aat-6 (Amino acid transporter protein 6), Caenorhabditis elegans [Q22397]

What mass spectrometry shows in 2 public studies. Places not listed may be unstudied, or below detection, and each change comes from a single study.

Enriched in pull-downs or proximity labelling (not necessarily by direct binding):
  streptavidin pull-downs of biotinylated proteins from whole L4/young adult Caenorhabditis elegans MP3 strain | SUTU-7::TurboID pull-down vs SEC-61.B TurboID control | 2× (n=3)
  streptavidin pull-downs of biotinylated proteins from whole L4/young adult Caenorhabditis elegans MP3 strain | SUTU-7::TurboID pull-down in maco-1 mutant vs SEC-61.B TurboID control | 2.4× (n=3)

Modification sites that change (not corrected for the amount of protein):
  K504 ubiquitination (diGly remnant on lysine) (Q22397): whole day-5 adult Caenorhabditis elegans worms | rpn-6 RNAi vs empty-vector RNAi | 1.6× lower (n=3)